**C4B63_46g11 (T-complex protein 1 subunit zeta), Trypanosoma cruzi**

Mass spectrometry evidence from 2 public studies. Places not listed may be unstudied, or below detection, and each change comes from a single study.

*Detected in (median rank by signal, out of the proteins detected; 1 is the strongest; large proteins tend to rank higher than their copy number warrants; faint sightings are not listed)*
  cultured cells [#160 of 3200 (1 study)]
  cultured cells (Trypanosoma cruzi with Rattus norvegicus) [#210 of 3100 (1 study)]

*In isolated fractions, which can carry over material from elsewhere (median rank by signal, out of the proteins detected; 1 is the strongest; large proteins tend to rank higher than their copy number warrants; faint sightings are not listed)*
  cultured cells, soluble fraction [#310 of 2000 (1 study)]

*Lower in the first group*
  Trypanosoma cruzi Sylvio X10 metacyclic trypomastigotes purified from culture vs Trypanosoma cruzi Sylvio X10 epimastigotes from axenic culture | metacyclic trypomastigotes vs epimastigotes | 1.5x (n=4)